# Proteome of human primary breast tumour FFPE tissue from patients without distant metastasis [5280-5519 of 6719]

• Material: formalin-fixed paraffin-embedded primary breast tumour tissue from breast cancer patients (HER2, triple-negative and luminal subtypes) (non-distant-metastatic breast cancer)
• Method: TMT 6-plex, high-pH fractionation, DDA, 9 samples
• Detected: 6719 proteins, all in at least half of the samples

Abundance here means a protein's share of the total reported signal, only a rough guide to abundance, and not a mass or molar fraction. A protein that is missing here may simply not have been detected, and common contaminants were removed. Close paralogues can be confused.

• DOCK6 (Dedicator of cytokinesis protein 6) [12 ppm]
• RBM33 (RNA-binding protein 33) [12 ppm]
• GATB (Glutamyl-tRNA(Gln) amidotransferase subunit B, mitochondrial) [12 ppm]
• ST14 (Suppressor of tumorigenicity 14 protein) [12 ppm]
• ATAT1 (Alpha-tubulin N-acetyltransferase 1) [12 ppm]
• LIMD2 (LIM domain-containing protein 2) [12 ppm]
• OTUD4 (OTU domain-containing protein 4) [12 ppm]
• ATE1 (Arginyl-tRNA--protein transferase 1) [12 ppm]
• ITPRIP (Inositol 1,4,5-trisphosphate receptor-interacting protein) [12 ppm, seen in 6 of 9]
• INPP5K (Inositol polyphosphate 5-phosphatase K) [12 ppm]
• WDFY3 (WD repeat and FYVE domain-containing protein 3) [12 ppm]
• GNA12 (Guanine nucleotide-binding protein subunit alpha-12) [12 ppm]
• DENND2D (DENN domain-containing protein 2D) [12 ppm]
• GFPT2 (Glutamine--fructose-6-phosphate aminotransferase [isomerizing] 2) [12 ppm]
• LAMC2 (Laminin subunit gamma-2) [12 ppm]
• IL1RN (Interleukin-1 receptor antagonist protein) [12 ppm]
• MBP (Myelin basic protein) [12 ppm]
• NOA1 (Nitric oxide-associated protein 1) [12 ppm]
• ARL6IP6 (ADP-ribosylation factor-like protein 6-interacting protein 6) [12 ppm]
• DUSP12 (Dual specificity protein phosphatase 12) [12 ppm]
• PRKCA (Protein kinase C alpha type) [12 ppm]
• ACTR8 (Actin-related protein 8) [12 ppm]
• UBR7 (Putative E3 ubiquitin-protein ligase UBR7) [12 ppm]
• COLEC12 (Collectin-12) [12 ppm, seen in 6 of 9]
• CDAN1 (Codanin-1) [12 ppm]
• SSBP3 (Single-stranded DNA-binding protein 3) [12 ppm]
• GPSM1 (G-protein-signaling modulator 1) [12 ppm]
• HLTF (Helicase-like transcription factor) [12 ppm]
• TYK2 (Non-receptor tyrosine-protein kinase TYK2) [12 ppm]
• TACC1 (Transforming acidic coiled-coil-containing protein 1) [12 ppm]
• CDK16 (Cyclin-dependent kinase 16) [12 ppm]
• PBLD (Phenazine biosynthesis-like domain-containing protein) [12 ppm]
• PPP2CA (Serine/threonine-protein phosphatase 2A catalytic subunit alpha isoform) [12 ppm]
• NSUN6 (tRNA (cytosine(72)-C(5))-methyltransferase NSUN6) [12 ppm]
• RPP38 (Ribonuclease P protein subunit p38) [12 ppm]
• GINS4 (DNA replication complex GINS protein SLD5) [12 ppm]
• NDUFAF6 (NADH dehydrogenase (ubiquinone) complex I, assembly factor 6) [12 ppm]
• CNOT11 (CCR4-NOT transcription complex subunit 11) [12 ppm]
• TXNDC11 (Thioredoxin domain-containing protein 11) [12 ppm]
• CHMP4A (Charged multivesicular body protein 4a) [12 ppm]
• ARHGAP26 (Rho GTPase-activating protein 26) [12 ppm]
• ERAL1 (GTPase Era, mitochondrial) [12 ppm]
• RASA4B (Ras GTPase-activating protein 4B) [12 ppm]
• CDC34 (Ubiquitin-conjugating enzyme E2 R1) [12 ppm]
• UBTD2 (Ubiquitin domain-containing protein 2) [12 ppm]
• TCP11L1 (T-complex protein 11-like protein 1) [12 ppm]
• XPO6 (Exportin-6) [12 ppm, seen in 6 of 9]
• RHOB (Rho-related GTP-binding protein RhoB) [12 ppm]
• SORCS2 (VPS10 domain-containing receptor SorCS2) [12 ppm]
• SH3PXD2A (SH3 and PX domain-containing protein 2A) [12 ppm]
• MT-ND1 (NADH-ubiquinone oxidoreductase chain 1) [12 ppm]
• TLR2 (Toll-like receptor 2) [12 ppm]
• CENPV (Centromere protein V) [12 ppm]
• TMEM164 (Transmembrane protein 164) [12 ppm]
• PPP1R14B (Protein phosphatase 1 regulatory subunit 14B) [12 ppm]
• MGAT5 (Alpha-1,6-mannosylglycoprotein 6-beta-N-acetylglucosaminyltransferase A) [12 ppm]
• APOBEC3B (DNA dC->dU-editing enzyme APOBEC-3B) [12 ppm]
• CENTA2 (Arf-GAP with dual PH domain-containing protein 2) [12 ppm]
• RNASE6 (Ribonuclease K6) [12 ppm]
• NDUFAF5 (Arginine-hydroxylase NDUFAF5, mitochondrial) [12 ppm]
• RNASEL (2-5A-dependent ribonuclease) [12 ppm]
• CA5B (Carbonic anhydrase 5B, mitochondrial) [12 ppm]
• MEF2D (Myocyte-specific enhancer factor 2D) [12 ppm]
• SLC25A32 (Solute carrier family 25 member 32) [12 ppm]
• WDR75 (WD repeat-containing protein 75) [12 ppm]
• KAT7 (Histone acetyltransferase KAT7) [12 ppm]
• MZT2B (Mitotic-spindle organizing protein 2B) [12 ppm]
• MORC2 (ATPase MORC2) [12 ppm]
• RNGTT (mRNA-capping enzyme) [12 ppm]
• PRIM2 (DNA primase large subunit) [12 ppm]
• PEX11A (Peroxisomal membrane protein 11A) [12 ppm, seen in 6 of 9]
• BTBD2 (BTB/POZ domain-containing protein 2) [12 ppm]
• TNFSF12 (Tumor necrosis factor ligand superfamily member 12) [12 ppm]
• EFNB1 (Ephrin-B1) [12 ppm]
• KIAA0513 (Uncharacterized protein KIAA0513) [12 ppm]
• SH2D3A (SH2 domain-containing protein 3A) [12 ppm]
• LRRFIP2 (Leucine-rich repeat flightless-interacting protein 2) [12 ppm]
• FPGS (Folylpolyglutamate synthase, mitochondrial) [12 ppm]
• COBL (Protein cordon-bleu) [12 ppm]
• TRAPPC2L (Trafficking protein particle complex subunit 2-like protein) [12 ppm]
• ZDHHC20 (Palmitoyltransferase ZDHHC20) [12 ppm]
• ADSS1 (Adenylosuccinate synthetase isozyme 1) [12 ppm]
• TRPV2 (Transient receptor potential cation channel subfamily V member 2) [12 ppm]
• SYNRG (Synergin gamma) [12 ppm]
• TK1 (Thymidine kinase, cytosolic) [12 ppm, seen in 6 of 9]
• PYURF (Protein preY, mitochondrial) [12 ppm]
• METTL3 (N(6)-adenosine-methyltransferase catalytic subunit METTL3) [12 ppm]
• DNAJC16 (DnaJ homolog subfamily C member 16) [12 ppm]
• JMJD4 (2-oxoglutarate and iron-dependent oxygenase JMJD4) [12 ppm]
• PLEK (Pleckstrin) [12 ppm]
• BLOC1S5 (Biogenesis of lysosome-related organelles complex 1 subunit 5) [12 ppm]
• KDM5C (Lysine-specific demethylase 5C) [12 ppm]
• TMEM168 (Transmembrane protein 168) [12 ppm]
• PIGX (Phosphatidylinositol-glycan biosynthesis class X protein) [12 ppm]
• CA3 (Carbonic anhydrase 3) [12 ppm]
• MED15 (Mediator of RNA polymerase II transcription subunit 15) [12 ppm]
• CYTH4 (Cytohesin-4) [11 ppm]
• BAK1 (Bcl-2 homologous antagonist/killer) [11 ppm]
• HLA-DPA1 (HLA class II histocompatibility antigen, DP alpha 1 chain) [11 ppm]
• SDHAF2 (Succinate dehydrogenase assembly factor 2, mitochondrial) [11 ppm]
• WWP2 (NEDD4-like E3 ubiquitin-protein ligase WWP2) [11 ppm]
• PLEKHS1 (Pleckstrin homology domain-containing family S member 1) [11 ppm]
• ARHGAP9 (Rho GTPase activating protein 9, isoform CRA_a) [11 ppm]
• PPM1L (Protein phosphatase 1L) [11 ppm, seen in 6 of 9]
• KCTD21 (BTB/POZ domain-containing protein KCTD21) [11 ppm]
• SBF2 (Myotubularin-related protein 13) [11 ppm]
• CFAP410 (Cilia- and flagella-associated protein 410) [11 ppm]
• GDAP2 (Ganglioside-induced differentiation-associated protein 2) [11 ppm, seen in 6 of 9]
• OSGEPL1 (tRNA N6-adenosine threonylcarbamoyltransferase, mitochondrial) [11 ppm]
• USP28 (Ubiquitin carboxyl-terminal hydrolase 28) [11 ppm]
• RRP8 (Ribosomal RNA-processing protein 8) [11 ppm, seen in 6 of 9]
• GFOD2 (Glucose-fructose oxidoreductase domain-containing protein 2) [11 ppm]
• GDE1 (Glycerophosphodiester phosphodiesterase 1) [11 ppm]
• ZNF830 (Zinc finger protein 830) [11 ppm]
• STARD3NL (STARD3 N-terminal-like protein) [11 ppm]
• SKAP2 (Src kinase-associated phosphoprotein 2) [11 ppm]
• SNX33 (Sorting nexin-33) [11 ppm]
• AHR (Aryl hydrocarbon receptor) [11 ppm]
• HCK (Tyrosine-protein kinase HCK) [11 ppm]
• PTPRK (Receptor-type tyrosine-protein phosphatase kappa) [11 ppm]
• LAMTOR5 (Ragulator complex protein LAMTOR5) [11 ppm]
• AASS (Alpha-aminoadipic semialdehyde synthase, mitochondrial) [11 ppm]
• PDZD8 (PDZ domain-containing protein 8) [11 ppm]
• CGREF1 (Cell growth regulator with EF hand domain protein 1) [11 ppm]
• NOL11 (Nucleolar protein 11) [11 ppm]
• CTU1 (Cytoplasmic tRNA 2-thiolation protein 1) [11 ppm]
• FAM174A (Membrane protein FAM174A) [11 ppm]
• TEFM (Transcription elongation factor, mitochondrial) [11 ppm]
• HEMK2 (Methyltransferase HEMK2) [11 ppm, seen in 6 of 9]
• GRB14 (Growth factor receptor-bound protein 14) [11 ppm]
• CYP4F11 (Cytochrome P450 4F11) [11 ppm, seen in 6 of 9]
• VIPAS39 (Spermatogenesis-defective protein 39 homolog) [11 ppm]
• GPLD1 (Phosphatidylinositol-glycan-specific phospholipase D) [11 ppm, seen in 6 of 9]
• COQ10B (Coenzyme Q-binding protein COQ10 homolog B, mitochondrial) [11 ppm]
• MAZ (Myc-associated zinc finger protein) [11 ppm]
• KHNYN (Protein KHNYN) [11 ppm]
• RABEPK (Rab9 effector protein with kelch motifs) [11 ppm]
• PPP4R3B (Serine/threonine-protein phosphatase 4 regulatory subunit 3B) [11 ppm]
• TUBB2B (Tubulin beta-2B chain) [11 ppm, seen in 6 of 9]
• MRPL14 (Large ribosomal subunit protein uL14m) [11 ppm]
• MTMR3 (Phosphatidylinositol-3,5-bisphosphate 3-phosphatase MTMR3) [11 ppm]
• SIRT5 (NAD-dependent protein deacylase sirtuin-5, mitochondrial) [11 ppm]
• CFD (Complement factor D) [11 ppm]
• HEATR1 (HEAT repeat-containing protein 1) [11 ppm]
• STRA6 (Receptor for retinol uptake STRA6) [11 ppm, seen in 6 of 9]
• CCDC9B (Coiled-coil domain-containing protein 9B) [11 ppm]
• COA6 (Cytochrome c oxidase assembly factor 6 homolog) [11 ppm]
• CCDC12 (Coiled-coil domain containing 12, isoform CRA_a) [11 ppm]
• FOSL2 (Fos-related antigen 2) [11 ppm, seen in 6 of 9]
• NSMAF (Protein FAN) [11 ppm]
• ROGDI (Protein rogdi homolog) [11 ppm]
• SFXN5 (Sideroflexin-5) [11 ppm]
• ACTR5 (Actin-related protein 5) [11 ppm]
• AADAT (Kynurenine/alpha-aminoadipate aminotransferase, mitochondrial) [11 ppm]
• RPS6KA5 (Ribosomal protein S6 kinase alpha-5) [11 ppm]
• MYO19 (Unconventional myosin-XIX) [11 ppm]
• MACO1 (Macoilin) [11 ppm]
• COMMD1 (COMM domain-containing protein 1) [11 ppm]
• RASA2 (Ras GTPase-activating protein 2) [11 ppm, seen in 6 of 9]
• CPNE2 (Copine-2) [11 ppm]
• CEACAM5 (Carcinoembryonic antigen-related cell adhesion molecule 5) [11 ppm]
• HRAS (GTPase HRas) [11 ppm]
• GTF3C3 (General transcription factor 3C polypeptide 3) [11 ppm]
• MRPL51 (Large ribosomal subunit protein mL51) [11 ppm]
• TMCO3 (Transmembrane and coiled-coil domain-containing protein 3) [11 ppm]
• SPTLC3 (Serine palmitoyltransferase 3) [11 ppm, seen in 6 of 9]
• ARHGAP29 (Rho GTPase-activating protein 29) [11 ppm]
• IFT122 (Intraflagellar transport protein 122 homolog) [11 ppm]
• LTBP1 (Latent-transforming growth factor beta-binding protein 1) [11 ppm]
• FBXO2 (F-box only protein 2) [11 ppm]
• ENOSF1 (Mitochondrial enolase superfamily member 1) [11 ppm]
• STEAP3 (Metalloreductase STEAP3) [11 ppm, seen in 6 of 9]
• TBC1D9 (TBC1 domain family member 9) [11 ppm]
• CELSR1 (Cadherin EGF LAG seven-pass G-type receptor 1) [11 ppm]
• ABLIM1 (Actin-binding LIM protein 1) [11 ppm]
• SURF1 (Surfeit locus protein 1) [11 ppm]
• CEBPB (CCAAT/enhancer-binding protein beta) [11 ppm]
• LMF1 (Lipase maturation factor 1) [11 ppm]
• FCHSD2 (FCH and double SH3 domains protein 2) [11 ppm]
• RETREG2 (Reticulophagy regulator 2) [11 ppm]
• SLAMF6 (SLAM family member 6) [11 ppm]
• KLHL22 (Kelch-like protein 22) [11 ppm]
• EXOC6B (Exocyst complex component 6B) [11 ppm]
• ZC3HC1 (Zinc finger C3HC-type protein 1) [11 ppm]
• FKBP14 (Peptidyl-prolyl cis-trans isomerase FKBP14) [11 ppm]
• IFT140 (Intraflagellar transport protein 140 homolog) [11 ppm]
• PUM2 (Pumilio homolog 2) [11 ppm]
• MEST (Mesoderm-specific transcript homolog protein) [11 ppm]
• KEAP1 (Kelch-like ECH-associated protein 1) [11 ppm]
• ADGRG1 (Adhesion G-protein coupled receptor G1) [11 ppm]
• FAM177A1 (Protein FAM177A1) [11 ppm]
• MAP3K6 (Mitogen-activated protein kinase kinase kinase 6) [11 ppm]
• RSRC2 (Arginine/serine-rich coiled-coil protein 2) [11 ppm]
• USF1 (Upstream stimulatory factor 1) [11 ppm]
• KANK3 (KN motif and ankyrin repeat domain-containing protein 3) [11 ppm]
• RXRA (Retinoic acid receptor RXR-alpha) [11 ppm]
• TRAPPC14 (Trafficking protein particle complex subunit 14) [11 ppm]
• USP11 (Ubiquitin carboxyl-terminal hydrolase 11) [11 ppm]
• RBBP6 (E3 ubiquitin-protein ligase RBBP6) [11 ppm]
• FAS (Tumor necrosis factor receptor superfamily member 6) [11 ppm, seen in 6 of 9]
• FMO1 (Flavin-containing monooxygenase 1) [11 ppm]
• BTN3A3 (Butyrophilin subfamily 3 member A3) [11 ppm]
• PPIL4 (Peptidyl-prolyl cis-trans isomerase-like 4) [11 ppm]
• DAB2IP (Disabled homolog 2-interacting protein) [11 ppm]
• EXOSC8 (Exosome complex component RRP43) [11 ppm]
• RGS3 (Regulator of G-protein signaling 3) [11 ppm]
• IGHD (Immunoglobulin heavy constant delta) [11 ppm]
• PARVB (Beta-parvin) [11 ppm]
• RB1 (Retinoblastoma-associated protein) [11 ppm]
• CD247 (T-cell surface glycoprotein CD3 zeta chain) [11 ppm]
• UTP20 (Small subunit processome component 20 homolog) [10 ppm]
• FBXW9 (F-box/WD repeat-containing protein 9) [10 ppm]
• MED1 (Mediator of RNA polymerase II transcription subunit 1) [10 ppm]
• B9D1 (B9 domain-containing protein 1) [10 ppm]
• RUFY3 (Protein RUFY3) [10 ppm, seen in 6 of 9]
• RBM28 (RNA-binding protein 28) [10 ppm]
• SCAI (Protein SCAI) [10 ppm]
• ACSL5 (Long-chain-fatty-acid--CoA ligase 5) [10 ppm]
• ZFP91 (E3 ubiquitin-protein ligase ZFP91) [10 ppm]
• TYSND1 (Peroxisomal leader peptide-processing protease) [10 ppm]
• WDR74 (WD repeat-containing protein 74) [10 ppm]
• PALS2 (Protein PALS2) [10 ppm]
• SMYD5 (Protein-lysine N-trimethyltransferase SMYD5) [10 ppm]
• YAF2 (YY1-associated factor 2) [10 ppm, seen in 6 of 9]
• KERA (Keratocan) [10 ppm]
• RBKS (Ribokinase) [10 ppm]
• DCAF5 (DDB1- and CUL4-associated factor 5) [10 ppm]
• ASAP2 (Arf-GAP with SH3 domain, ANK repeat and PH domain-containing protein 2) [10 ppm, seen in 6 of 9]
• ATM (Serine-protein kinase ATM) [10 ppm]
• CDKN2A (Cyclin-dependent kinase inhibitor 2A) [10 ppm]
• RAC3 (Ras-related C3 botulinum toxin substrate 3) [10 ppm, seen in 6 of 9]
• CCNT1 (Cyclin-T1) [10 ppm]
• LOXL1 (Lysyl oxidase homolog 1) [10 ppm]
• CISD3 (CDGSH iron-sulfur domain-containing protein 3, mitochondrial) [10 ppm, seen in 6 of 9]
• H0YIV9 (Glutamyl-tRNA(Gln) amidotransferase subunit C, mitochondrial) [10 ppm]
• GUCY1B3 (Guanylate cyclase soluble subunit beta-1) [10 ppm]
• CDK19 (Cyclin-dependent kinase 19) [10 ppm, seen in 6 of 9]
• JMJD6 (Bifunctional arginine demethylase and lysyl-hydroxylase JMJD6) [10 ppm]
• PXDC1 (PX domain-containing protein 1) [10 ppm, seen in 6 of 9]
• CGAS (Cyclic GMP-AMP synthase) [10 ppm]